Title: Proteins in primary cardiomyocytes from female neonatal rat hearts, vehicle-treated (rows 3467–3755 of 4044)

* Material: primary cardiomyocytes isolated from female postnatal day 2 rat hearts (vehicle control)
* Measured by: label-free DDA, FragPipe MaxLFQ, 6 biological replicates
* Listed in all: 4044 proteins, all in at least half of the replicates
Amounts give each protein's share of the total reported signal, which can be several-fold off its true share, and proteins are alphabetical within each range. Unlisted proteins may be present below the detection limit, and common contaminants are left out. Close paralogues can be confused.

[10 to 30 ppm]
Gene,Protein
Adprtl1,Poly [ADP-ribose] polymerase
Agps,Alkylglycerone-phosphate synthase
Asrgl1,Isoaspartyl peptidase/L-asparaginase
B3gat3,Galactosylgalactosylxylosylprotein 3-beta-glucuronosyltransferase
Clptm1l,Lipid scramblase CLPTM1L
Cstf3_predicted,Cleavage stimulation factor subunit 3
Dab2ip,"Disabled homolog 2 (Drosophila) interacting protein, isoform CRA_a"
Dnajc10,DnaJ homolog subfamily C member 10
Eif2b1,Translation initiation factor eIF2B subunit alpha
Esf1,Similar to chromosome 20 open reading frame 6
Etfrf1,"RCG29836, isoform CRA_a"
Frmd4a_predicted,FERM domain containing 4A (Predicted)
Gbp7,RCG28487
Ggps1,Geranylgeranyl pyrophosphate synthase
Gmpr2,GMP reductase
Gnaq,Guanine nucleotide-binding protein subunit alpha
Htatip2,Protein HTATIP2
Itsn1,Intersectin-1
Jmjd8,JmjC domain-containing protein 8
Jun,Transcription factor Jun
Kif3b,Kinesin-like protein
Limd2,"LIM domain containing 2, isoform CRA_b"
Lyrm2,LYR motif-containing protein 2
Mef2a,"Similar to myocyte enhancer factor 2C, isoform CRA_a"
Mettl27,"RCG21708, isoform CRA_a"
Mre11,Double-strand break repair protein
Nxn,Nucleoredoxin
Pelo,Pelota homolog
Prxl2a,Peroxiredoxin-like 2A
Ptgr3,15-oxoprostaglandin 13-reductase
Rab23,Ras-related protein Rab-23
Rbck1,RanBP-type and C3HC4-type zinc finger-containing protein 1
rCG_21276,Arginine/serine-rich coiled-coil protein 2
rCG_21371,RCG21371
rCG_35374,Tubulin gamma chain
rCG_40163,RCG40163
Rfc2,Replication factor C subunit 2
RGD1307374_predicted,Regulation of nuclear pre-mRNA domain-containing protein 1A
RGD1563498_predicted,"Similar to RIKEN cDNA 4930404J24 (Predicted), isoform CRA_a"
Rida,2-iminobutanoate/2-iminopropanoate deaminase
Rtf1_predicted,RNA polymerase-associated protein RTF1 homolog
Saraf,Store-operated calcium entry-associated regulatory factor
Sars2,"Serine--tRNA ligase, mitochondrial"
Sidt2,"RCG58162, isoform CRA_c"
Slc39a14,Metal cation symporter ZIP14
Sord,Sorbitol dehydrogenase
Stbd1,Starch-binding domain-containing protein 1
Sugp1,SURP and G-patch domain-containing protein 1
Tab2,TGF-beta-activated kinase 1 and MAP3K7-binding protein 2
Tmcc1,"Hypothetical LOC312654 (Predicted), isoform CRA_b"
Tmem160,Uncharacterized protein RGD1564549_predicted
Tmem201,RCG30892
Tpbg,Trophoblast glycoprotein
Trmt5,tRNA (guanine(37)-N1)-methyltransferase
Tspan9,Tetraspanin-9
Vps45,Vacuolar protein sorting-associated protein 45
Xpnpep3,Xaa-Pro aminopeptidase 3
Zfp37,Zinc finger protein 37

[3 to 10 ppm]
Gene name,Protein
Abhd12,Lysophosphatidylserine lipase ABHD12
Abhd14b,Putative protein-lysine deacylase ABHD14B
Acaca,Acetyl-CoA carboxylase 1
Akr1c15,Aldo-keto reductase family 1 member C15
Aldh3a1,Aldehyde dehydrogenase
Amdhd2,N-acetylglucosamine-6-phosphate deacetylase
Angptl4,Angiopoietin-like 4
Antkmt,Adenine nucleotide translocase lysine methyltransferase
Arl2,ADP-ribosylation factor-like protein 2
Arl6ip4,ADP-ribosylation factor-like protein 6-interacting protein 4
Ascc1,Activating signal cointegrator 1 complex subunit 1
Ascc2,Similar to ASC-1 complex subunit P100 (Predicted)
Aup1,Lipid droplet-regulating VLDL assembly factor AUP1
Bad,"Bcl2-associated death promoter, isoform CRA_b"
Becn1,Beclin-1
Bmp1,Metalloendopeptidase
Bnip3l,"RCG52176, isoform CRA_b"
Brd3,"Bromodomain containing 3 (Predicted), isoform CRA_b"
Bud13,BUD13 homolog
C8h11orf52,"RCG58347, isoform CRA_b"
Camk2b,calcium/calmodulin-dependent protein kinase
Ccdc12,"Coiled-coil domain containing 12 (Predicted), isoform CRA_a"
Ccdc134,Uncharacterized protein LOC500909
Ccdc88a,RCG23267
Cd38,ADP-ribosyl cyclase/cyclic ADP-ribose hydrolase 1
Cdc73,Parafibromin
Cdk4,Cyclin-dependent kinase 4
Cdk9,Cyclin-dependent kinase 9
Cdkn2aip,"Similar to RIKEN cDNA 4921511I16, isoform CRA_c"
Cdr2l,Similar to paraneoplastic antigen (Predicted)
Cebpzos,"RCG62056, isoform CRA_a"
Ciao3,Cytosolic iron-sulfur assembly component 3
Cmtm6,Da2-17
Coa4,Chchd8 protein
Cog4,Conserved oligomeric Golgi complex subunit 4
Cpeb4,Cytoplasmic polyadenylation element binding protein 4 (Predicted)
Cybc1,Essential for reactive oxygen species protein
Cygb,Cytoglobin
D2hgdh,"D-2-hydroxyglutarate dehydrogenase, mitochondrial"
Dbi-ps3,Acyl-CoA-binding protein
Dcp1a_predicted,"DCP1 decapping enzyme homolog A (S. cerevisiae) (Predicted), isoform CRA_a"
Dennd10,"Similar to RIKEN cDNA 1810055E12 (Predicted), isoform CRA_a"
Dhps,Deoxyhypusine synthase
Dhx30,ATP-dependent RNA helicase DHX30
Dmac2,Distal membrane-arm assembly complex protein 2
Dmac2l,"Mitochondrial ATP synthase regulatory component factor B, isoform CRA_a"
Dnajc13,"DnaJ (Hsp40) homolog, subfamily C, member 13 (Predicted)"
Efr3a,Protein EFR3 homolog A
Elmod2,RCG51066
Elp5,Elongator complex protein 5
Emc3,ER membrane protein complex subunit 3
Eml1,"Echinoderm microtubule associated protein like 1, isoform CRA_b"
Epb41l1,"Erythrocyte protein band 4.1-like 1, isoform CRA_b"
Exosc7,Exosome component 7
Fas,Tumor necrosis factor receptor superfamily member 6
Fcgrt,IgG receptor FcRn large subunit p51
Fez2,"Fasciculation and elongation protein zeta 2 (Zygin II), isoform CRA_b"
Fkbp14,peptidylprolyl isomerase
G4,RCG38355
Galk2,N-acetylgalactosamine kinase
Galnt2,Polypeptide N-acetylgalactosaminyltransferase
Gbp2,Guanylate binding protein 2
Gca,Grancalcin (Predicted)
Gfer,Sulfhydryl oxidase
Gfm2,"Ribosome-releasing factor 2, mitochondrial"
Gga3_predicted,"Golgi associated, gamma adaptin ear containing, ARF binding protein 3 (Predicted)"
Gmppa,Mannose-1-phosphate guanylyltransferase regulatory subunit alpha
Gopc,Golgi-associated PDZ and coiled-coil motif-containing protein
Grhpr,Glyoxylate reductase/hydroxypyruvate reductase
Hdhd5,Haloacid dehalogenase-like hydrolase domain-containing 5
Hgh1,Brain protein 16
Homer2,Homer protein homolog 2
Ifi35,Interferon-induced protein 35
Imp3,U3 small nucleolar ribonucleoprotein protein IMP3
Insr,Tyrosine-protein kinase receptor
Isoc2a,RCG22622
Jam3,Junctional adhesion molecule C
Jph1,Junctophilin
Kidins220,Kinase D-interacting substrate of 220 kDa
Kif13a,Kinesin family member 13A (Predicted)
Krt7,"Keratin, type II cytoskeletal 7"
LOC289740,Similar to PES1 protein
LOC304860,N-acetylneuraminate lyase
LOC691922,"Similar to CG1814-PA, isoform A"
Lrrc20,Similar to Leucine rich repeat containing 20 (Predicted)
Lrrc8a,Volume-regulated anion channel subunit LRRC8A
Lsm14b,"RCG38480, isoform CRA_a"
Ltbp1,Latent-transforming growth factor beta-binding protein 1
Man2a1,Alpha-mannosidase 2
Man2c1,"Mannosidase, alpha, class 2C, member 1, isoform CRA_a"
Manba,Beta-mannosidase
Max,Protein max
Mcm5_predicted,DNA replication licensing factor MCM5
Mcts1,Malignant T-cell-amplified sequence
Med8_predicted,Mediator of RNA polymerase II transcription subunit 8
Metap1d,Methionine aminopeptidase
Mlf1,"Myeloid leukemia factor 1 (Predicted), isoform CRA_a"
Mon2,"RCG59435, isoform CRA_b"
Mrc2,C-type mannose receptor 2
Mrpl48,Large ribosomal subunit protein mL48
Mrps17,Small ribosomal subunit protein uS17m
Msh2,DNA mismatch repair protein
Mtch1,"Mitochondrial carrier homolog 1 (C. elegans), isoform CRA_b"
Mtfp1,Mitochondrial fission process protein 1
Naa30,N-alpha-acetyltransferase 30
Naa35,"N-alpha-acetyltransferase 35, NatC auxiliary subunit"
Naa38,"N-alpha-acetyltransferase 38, NatC auxiliary subunit"
Necap2,"NECAP endocytosis associated 2, isoform CRA_a"
Nelfcd,RCG40850
Nkx2-5,Homeobox protein Nkx-2.5
Nob1,RNA-binding protein NOB1
Notch2,Neurogenic locus notch homolog protein 2
Ntpcr,AAA+ ATPase domain-containing protein
Nudt1,Oxidized purine nucleoside triphosphate hydrolase
Nup107,Nuclear pore complex protein
Nup37,Nucleoporin Nup37
Osbpl8,Oxysterol-binding protein
Osbpl9,Oxysterol-binding protein
Pals2,MAGUK p55 subfamily member 2
Papss1_predicted,3'-phosphoadenosine 5'-phosphosulfate synthase 1 (Predicted)
Pbx1,Pre-B-cell leukemia transcription factor 1
Pdcd2,Programmed cell death protein 2
Pdcl,"RCG37733, isoform CRA_a"
Pde6d,"Retinal rod rhodopsin-sensitive cGMP 3',5'-cyclic phosphodiesterase subunit delta"
Pex13,Peroxisomal membrane protein PEX13
Pgk2,Phosphoglycerate kinase
Phf24,Similar to mKIAA1045 protein (Predicted)
Pi4k2a,Phosphatidylinositol 4-kinase type 2
Pip4k2b,1-phosphatidylinositol-5-phosphate 4-kinase
Pip4k2c,Phosphatidylinositol 5-phosphate 4-kinase type-2 gamma
Pkn1,Serine/threonine-protein kinase N1
Pkn2,protein kinase C
Plcd1,Phosphoinositide phospholipase C
Plcg1,"1-phosphatidylinositol 4,5-bisphosphate phosphodiesterase gamma"
Plekha6,"Pleckstrin homology domain containing, family A member 6 (Predicted)"
Plxna1,Plexin-A1
Polr2m,DNA-directed RNA polymerase II subunit GRINL1A
Ppfia1_predicted,"Protein tyrosine phosphatase, receptor type, f polypeptide (PTPRF), interacting protein, alpha 1 (Predicted), isoform CRA_b"
Ppil4,Peptidyl-prolyl cis-trans isomerase
Ppp1r10,Serine/threonine-protein phosphatase 1 regulatory subunit 10
Ppp1r8,Nuclear inhibitor of protein phosphatase 1
Prorsd1,PrdX deacylase domain-containing protein 1
Prpf38a,Pre-mRNA-splicing factor 38A
Prph,"Peripherin 1, isoform CRA_b"
Prps2,Ribose-phosphate pyrophosphokinase 2
Psmg3,"RCG42703, isoform CRA_a"
Psmg4,Psmg4 protein
Rabl6,Rab-like protein 6
Rasal2_predicted,"RAS protein activator like 2 (Predicted), isoform CRA_a"
rCG_24326,RCG24326
rCG_25178,"RCG25178, isoform CRA_f"
rCG_26886,NAD(P)H oxidase (H2O2-forming)
rCG_27695,Serine/threonine-protein kinase VRK1
rCG_36996,Protein sprouty homolog 2
rCG_37273,"RCG37273, isoform CRA_d"
rCG_44304,Alpha-ketoglutarate-dependent dioxygenase FTO
rCG_45114,HECT-type E3 ubiquitin transferase
rCG_45505,"Ribosome-recycling factor, mitochondrial"
rCG_49771,RCG49771
rCG_50414,ubiquitinyl hydrolase 1
rCG_51553,RNA helicase
rCG_52346,"RCG52346, isoform CRA_b"
rCG_53455,RCG53455
rCG_57351,SAM and SH3 domain-containing protein 1
rCG_57555,Swi5-dependent recombination DNA repair protein 1 homolog
rCG_57594,RCG57594
rCG_58421,RCG58421
Renbp,N-acylglucosamine 2-epimerase
RGD1305256_predicted,Similar to chromosome 20 open reading frame 75 (Predicted)
RGD1305344_predicted,Similar to Opioid binding protein/cell adhesion molecule (OBCAM) (Opioid-binding cell adhesion molecule) (OPCML) (Predicted)
RGD1306062_predicted,"Similar to KIAA0372 gene product (Predicted), isoform CRA_a"
RGD1307254,GPALPP motifs-containing protein 1
RGD1307468_predicted,Similar to expressed sequence AA536743 (Predicted)
RGD1311331_predicted,HCLS1-binding protein 3
Rhob,"Ras homolog gene family, member B"
Ripor1,Rho family-interacting cell polarization regulator 1
Ror2,Receptor tyrosine kinase-like orphan receptor 2 (Predicted)
Rrp15,RRP15-like protein
Samd4a,Protein Smaug homolog 1
Scarb1,Scavenger receptor class B member 1
Sde2,Replication stress response regulator SDE2
Sec24b,"SEC24 related gene family, member B (S. cerevisiae) (Predicted)"
Sec3l1,SEC3-like 1 (S. cerevisiae)
Sema3c_predicted,Semaphorin-3C
Sfswap,"Splicing factor, suppressor of white-apricot homolog"
Shoc2,Leucine-rich repeat protein SHOC-2
Slc16a3,"Solute carrier family 16 (Monocarboxylic acid transporters), member 3, isoform CRA_a"
Slc27a1,Arachidonate--CoA ligase
Slc27a4,Arachidonate--CoA ligase
Spp1,"Secreted phosphoprotein 1, isoform CRA_a"
Sptlc1,Serine palmitoyltransferase 1
Sptlc2,Serine palmitoyltransferase 2
Sqle,Squalene monooxygenase
Srpk1,SRSF protein kinase 1
Stard5,StAR-related lipid transfer protein 5
Stk38l,non-specific serine/threonine protein kinase
Syngr1,Synaptogyrin
Tbc1d17,TBC1 domain family member 17
Tbc1d4,TBC1 domain family member 4
Tbk1,Serine/threonine-protein kinase TBK1
Tbl1xr1,F-box-like/WD repeat-containing protein TBL1XR1
Tbl2,Transducin beta-like protein 2
Tbrg4,FAST kinase domain-containing protein 4
Thoc1,THO complex subunit 1
Tm9sf1,Transmembrane 9 superfamily member
Tmem16f_predicted,Anoctamin
Tmem51,"Similar to BC003277 protein (Predicted), isoform CRA_a"
Tmod2,"Tropomodulin 2, isoform CRA_a"
Tnfsf18,Tumor necrosis factor ligand superfamily member 18
Tppp3,Tubulin polymerization-promoting protein family member 3
Trim25,"Tripartite motif protein 25 (Mapped), isoform CRA_a"
Trip6,LOC686323 protein
Tsen15,tRNA-splicing endonuclease subunit SEN15
Tstd3,Similar to CG12279-PA
Ttc38,Tetratricopeptide repeat protein 38
Tusc3,"Tumor suppressor candidate 3, isoform CRA_a"
Ube4a,Ubiquitin conjugation factor E4
Ubtd1,RCG57743
Unc45a,Protein unc-45 homolog A
Utp3,RCG60502
Vhl,von Hippel-Lindau disease tumor suppressor
Vps36_predicted,Vacuolar protein-sorting-associated protein 36
Wdr26,WD repeat-containing protein 26
Wdr37,WD repeat-containing protein 37
Wfs1,Wolframin
Wls,"RCG28585, isoform CRA_a"
Yif1b,Protein YIF1
Yy1,Transcription factor YY2
Zfand5,AN1-type zinc finger protein 5
Zfyve16,"Similar to Zinc finger, FYVE domain containing 16 (Predicted)"
Zgpat,Zinc finger CCCH-type with G patch domain-containing protein